## Hagh, Hydroxyacylglutathione hydrolase, mitochondrial in Mus musculus (entries 1 to 213 of 426)

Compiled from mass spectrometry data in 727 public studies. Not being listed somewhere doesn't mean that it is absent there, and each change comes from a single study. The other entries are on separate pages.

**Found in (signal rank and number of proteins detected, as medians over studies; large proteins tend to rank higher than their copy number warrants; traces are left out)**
• round spermatids | #230 of 6100 (2 studies, 160 to 300)
• olfactory bulb | #380 of 5200 (2 studies, 230 to 520)
• pelvis | #450 of 6100 (1 study)
• femur | #460 of 6200 (1 study)
• forearm bone | #480 of 6400 (1 study)
• testis | #430 of 4800 (10 studies, middle half 240 to 560)
• kidney tubules | #500 of 6100 (2 studies, 460 to 550)
• liver | #490 of 4500 (97 studies, middle half 350 to 600)
• primary hepatocytes | #520 of 4900 (2 studies, 490 to 560)
• hepatocytes | #470 of 3900 (5 studies, 300 to 880)
• cortical thymic epithelial cells | #430 of 2900 (1 study)
• visceral adipose tissue | #630 of 6300 (2 studies, 370 to 900)
• nucleus pulposus | #530 of 4300 (1 study)
• rectus femoris muscle | #430 of 2700 (1 study)
• saliva | #450 of 2700 (1 study)
• frontal cortex | #570 of 4200 (3 studies, 490 to 950)
• muscle-tendon junction | #520 of 3400 (1 study)
• subcutaneous adipose tissue | #700 of 6200 (2 studies, 620 to 780)
• kidney | #620 of 4600 (27 studies, middle half 480 to 780)
• Purkinje cells | #490 of 2600 (1 study)
• cardiomyocytes | #620 of 3900 (2 studies, 540 to 700)
• reticulocytes | #450 of 2000 (1 study)
• plantaris muscle | #170 of 300 (1 study)
• osteoclasts | #610 of 3400 (1 study)
• soleus muscle | #610 of 3500 (8 studies, middle half 560 to 900)
• calvaria | #710 of 4600 (1 study)
• sperm | #680 of 4200 (3 studies, 530 to 1200)
• hypothalamus | #660 of 3900 (9 studies, middle half 600 to 760)
• tendon | #590 of 3000 (2 studies, 360 to 820)
• GT1-7 cells | #660 of 3700 (1 study)
• renal proximal tubule cells | #500 of 2000 (1 study)
• midbrain | #810 of 5100 (1 study)
• corpus callosum | #820 of 5100 (2 studies, 620 to 1000)
• ventral tegmental area | #660 of 3200 (1 study)
• striatum | #810 of 4700 (11 studies, middle half 490 to 990)
• epididymal white adipose tissue | #830 of 4800 (5 studies, 410 to 990)
• cerebellum | #730 of 3600 (11 studies, middle half 540 to 840)
• adipose tissue | #1000 of 6500 (1 study)
• right ventricle | #860 of 4800 (4 studies, 640 to 1500)
• lens fiber cells | #610 of 2300 (1 study)
• cortico-hippocampal neurons | #790 of 3800 (1 study)
• skeletal muscle | #730 of 3200 (15 studies, middle half 670 to 1100)
• pancreatic islets | #980 of 5700 (6 studies, 700 to 1700)
• gastrocnemius muscle | #720 of 3100 (6 studies, 500 to 1000)
• thalamus | #950 of 5200 (2 studies, 840 to 1000)
• cerebral cortex | #890 of 4500 (15 studies, middle half 820 to 1000)
• NSC-34 cells | #1100 of 6300 (1 study)
• brown adipose tissue | #880 of 4300 (11 studies, middle half 760 to 1100)
• forebrain excitatory neurons | #930 of 4700 (1 study)
• sciatic nerve | #1100 of 6700 (4 studies, 970 to 1400)
• muscle | #810 of 3500 (2 studies, 680 to 940)
• cultured hippocampal neurons | #910 of 4400 (1 study)
• motor cortex | #630 of 2100 (1 study)
• dorsal root ganglion | #1200 of 7900 (3 studies, 900 to 1800)
• extensor digitorum longus muscle | #810 of 3400 (2 studies, 560 to 1100)
• jejunum | #1200 of 7600 (2 studies, 650 to 1800)
• retina | #780 of 3100 (15 studies, middle half 590 to 980)
• hippocampus | #930 of 4100 (46 studies, middle half 720 to 1200)
• medial prefrontal cortex | #720 of 2400 (1 study)
• spinal cord | #850 of 3300 (5 studies, 360 to 1300)
• brain | #990 of 4400 (44 studies, middle half 750 to 1500)
• left ventricle | #1000 of 4700 (6 studies, 520 to 1700)
• cortex | #890 of 3400 (4 studies, 780 to 1000)
• right atrium | #1100 of 5500 (2 studies, 980 to 1300)
• left atrium | #1100 of 5300 (2 studies, 1000 to 1200)
• paw skin | #1300 of 6900 (2 studies)
• tibialis anterior muscle | #700 of 2000 (3 studies, 700 to 1000)
• aorta | #1100 of 4400 (3 studies, 1000 to 2000)
• thoracic aorta | #1400 of 7900 (1 study)
• neuroblastoma tumor | #1500 of 8200 (2 studies, 1400 to 1500)
• cone photoreceptors | #560 of 1100 (1 study)
• diaphragm | #1300 of 6100 (1 study)
• feces (microbial community with Mus musculus) | #460 of 750 (1 study)
• flexor digitorum brevis muscle | #690 of 1700 (1 study)
• intestine | #1300 of 6000 (4 studies, 780 to 2200)
• glomeruli | #1700 of 9700 (1 study)
• spleen | #1400 of 6600 (11 studies, middle half 1100 to 1600)
• glomerulus | #1100 of 4200 (5 studies, 800 to 1800)
• heart infarct border zone | #920 of 2900 (1 study)
• Renca cells | #520 of 920 (1 study)
• pancreas | #1200 of 4800 (4 studies, 530 to 1400)
• gonadal white adipocytes | #1500 of 7600 (1 study)
• blood plasma | #540 of 960 (3 studies, 540 to 1500)
• triceps brachii muscle | #790 of 2000 (1 study)
• heart | #1100 of 3700 (32 studies, middle half 830 to 1300)
• cecum | #1200 of 4200 (1 study)
• hippocampal CA pyramidal cell layer | #1100 of 3800 (1 study)
• quadriceps muscle | #1000 of 3100 (3 studies, 920 to 1000)
• bone marrow | #1200 of 4400 (4 studies, 620 to 1800)
• colonic mucus | #720 of 1500 (1 study)
• preosteoclasts | #1400 of 5600 (1 study)
• kidney glomerulus | #1800 of 8800 (1 study)
• subcutaneous white adipose tissue | #1500 of 6100 (3 studies, 1200 to 1500)
• dentate gyrus granule cell layer | #1200 of 3700 (1 study)
• BV-2 cells | #1500 of 6100 (4 studies, 1100 to 2900)
• nucleus accumbens | #780 of 1700 (4 studies, 700 to 840)
• kidney cortex | #800 of 1700 (2 studies, 580 to 1000)
• prefrontal cortex | #1400 of 5600 (4 studies, 840 to 1900)
• neural retina | #1500 of 6200 (2 studies, 990 to 2100)
• MIN6 cells | #1500 of 5600 (2 studies, 450 to 2500)
• feces | #620 of 990 (1 study)
• podocytes | #1500 of 5500 (2 studies, 1200 to 1800)
• thymus | #1800 of 7800 (3 studies, 1400 to 2200)
• gonadal adipose tissue | #1600 of 6400 (1 study)
• primary neurons | #2000 of 9200 (1 study)
• E0771 cells | #1600 of 6000 (1 study)
• gonadal white adipose tissue | #670 of 1000 (1 study)
• rod photoreceptors | #680 of 1100 (1 study)
• cortical astrocytes | #1700 of 6500 (1 study)
• lens | #1200 of 3100 (2 studies)
• medial forebrain bundle | #830 of 1500 (1 study)
• ileum | #1300 of 3800 (2 studies, 740 to 1900)
• caudate putamen | #830 of 1500 (1 study)
• pancreatic beta cells | #1100 of 2700 (2 studies, 240 to 2000)
• heart left ventricle | #1000 of 2200 (6 studies, 450 to 1500)
• peritoneal macrophages | #1800 of 6800 (1 study)
• cultured microglia | #1800 of 7000 (1 study)
• brainstem | #1300 of 3300 (1 study)
• ventral mesencephalon | #850 of 1500 (1 study)
• submandibular gland | #1400 of 3900 (1 study)
• LM3 cells | #1700 of 5800 (1 study)
• fetal liver HSPCs | #1400 of 3800 (1 study)
• spermatogonia | #1900 of 7300 (1 study)
• kidney (Mus musculus with Mouse kidney parvovirus) | #1000 of 2100 (1 study)
• dentate gyrus | #1400 of 3800 (2 studies, 930 to 1900)
• cochlea | #830 of 1300 (1 study)
• lung | #1700 of 5400 (20 studies, middle half 1300 to 1900)
• prostate | #1300 of 3100 (2 studies, 1200 to 1400)
• microglia | #1800 of 6000 (9 studies, middle half 1600 to 2200)
• IMG microglial cells | #2100 of 7700 (2 studies, 1900 to 2200)
• splenic red pulp macrophages | #1900 of 6400 (1 study)
• brain endothelial cells | #1600 of 4300 (5 studies, 1400 to 3400)
• cerebrospinal fluid | #1000 of 1800 (3 studies, 620 to 1500)
• bone marrow inflammatory monocytes | #2000 of 6700 (1 study)
• proximal colon | #1900 of 5900 (1 study)
• lung neutrophils | #1500 of 4000 (2 studies, 1400 to 1700)
• sublingual gland | #1500 of 3900 (1 study)
• pancreatic cancer cells | #2100 of 7100 (1 study)
• Paneth cells (Mus musculus with Salmonella enterica) | #1600 of 4600 (1 study)
• distal colon | #1900 of 6000 (1 study)
• liver sinusoidal endothelial cells | #2000 of 6500 (1 study)
• oocytes and preimplantation embryos | #1300 of 2600 (1 study)
• RIL-175 cells | #1100 of 1900 (1 study)
• lung tumor | #1800 of 5000 (2 studies, 1300 to 2300)
• forebrain | #1700 of 4700 (2 studies, 480 to 3000)
• kidney abscess (Mus musculus with Staphylococcus aureus) | #1200 of 2100 (1 study)
• small intestine | #2000 of 6000 (2 studies, 1400 to 2600)
• C2C12 myotubes | #1600 of 3700 (4 studies, 960 to 3200)
• kidney medullary cells | #1700 of 4200 (1 study)
• aortic arch | #1100 of 1700 (1 study)
• 3T3-L1 adipocytes | #1200 of 2200 (1 study)
• reprogrammed hepatocytes | #1600 of 3800 (1 study)
• activated splenocytes | #1900 of 5000 (1 study)
• stomach | #2300 of 7700 (3 studies, 1400 to 2400)
• small cell lung cancer cells | #2000 of 5700 (1 study)
• RAW264.7 cells | #1900 of 5300 (3 studies, 1500 to 2600)
• forepaw | #1100 of 1800 (1 study)
• urine | #1200 of 2000 (1 study)
• AML cells | #2000 of 5600 (1 study)
• cerebral microvessels | #1300 of 2300 (1 study)
• J774A.1 cells | #2100 of 5900 (1 study)
• LLC cells | #2000 of 5500 (1 study)
• Hoxb8-derived macrophages | #1800 of 4300 (1 study)
• mesangial cells | #1600 of 3500 (1 study)
• intestinal epithelial cells | #2400 of 7300 (1 study)
• hepatoma cells | #2600 of 8600 (1 study)
• iKras PDAC cells | #2000 of 5100 (1 study)
• RAW264.7 cells (Mus musculus with Streptococcus suis) | #1500 of 2800 (1 study)
• glomerular endothelial cells | #1800 of 4000 (1 study)
• N9 microglia | #2200 of 6300 (1 study)
• colon | #1800 of 3900 (9 studies, middle half 1500 to 2500)
• intestinal organoids | #2100 of 5300 (2 studies, 1200 to 3000)
• Paneth cells | #1900 of 4600 (1 study)
• back skin | #1700 of 3600 (1 study)
• cortical cultures (Mus musculus with Human alphaherpesvirus 1) | #1900 of 4100 (1 study)
• skeletal muscle fibers | #1200 of 1800 (1 study)
• cortical cultures | #1900 of 4200 (1 study)
• pancreatic epithelial cells | #2100 of 5400 (1 study)
• mixed forebrain culture | #1700 of 3300 (1 study)
• astrocytes | #2400 of 6800 (2 studies, 1600 to 3300)
• spermatocytes | #2500 of 7000 (1 study)
• AML12 cells | #1900 of 4100 (3 studies, 1700 to 1900)
• hippocampal neurons | #2500 of 7300 (2 studies, 2300 to 2800)
• superior mesenteric artery | #1500 of 2400 (1 study)
• C2C12 cells | #2300 of 6100 (2 studies, 2100 to 2500)
• colon epithelial cells | #2300 of 5800 (4 studies, 1600 to 3200)
• granulosa cells | #1700 of 3200 (1 study)
• synovial fluid cells | #1700 of 3100 (1 study)
• KPK cells | #1900 of 3700 (1 study)
• Th17 cells | #2400 of 6000 (1 study)
• small intestine epithelium | #2200 of 4900 (1 study)
• immortalized bone marrow-derived macrophages | #2200 of 5100 (3 studies, 1500 to 2500)
• large intestine | #2700 of 7300 (1 study)
• lineage-negative bone marrow cells | #2000 of 4000 (1 study)
• alveolar macrophages | #2000 of 4000 (1 study)
• CGR8 cells | #2500 of 6000 (1 study)
• MutuDC cells | #2600 of 6400 (1 study)
• circle of Willis | #2000 of 4000 (1 study)
• embryonic fibroblasts | #2500 of 6000 (16 studies, middle half 2200 to 3100)
• immortalized macrophages | #1900 of 3400 (2 studies, 960 to 2900)
• ovary | #2700 of 6900 (2 studies, 2500 to 3000)
• bone marrow-derived macrophages | #2600 of 6200 (8 studies, middle half 2300 to 3100)
• neural stem cells | #2100 of 4000 (1 study)
• peritoneal exudate cells | #2300 of 4700 (1 study)
• BMA3.1A7 cells | #2500 of 5500 (1 study)
• naive CD4+ T cells | #2100 of 4200 (2 studies, 2000 to 2300)
• macrophages | #2500 of 5500 (2 studies, 2000 to 3100)
• skin | #1800 of 2600 (3 studies, 910 to 1800)
• Hepa 1-6 cells | #2700 of 6100 (2 studies, 2300 to 3100)
• Hoxb8-derived neutrophils | #2200 of 3900 (1 study)
• Ba/F3 cells | #2500 of 5300 (2 studies, 2200 to 2800)
• Y1 cells | #2000 of 3400 (1 study)
• bEnd.3 cells | #2500 of 5300 (2 studies, 2300 to 2800)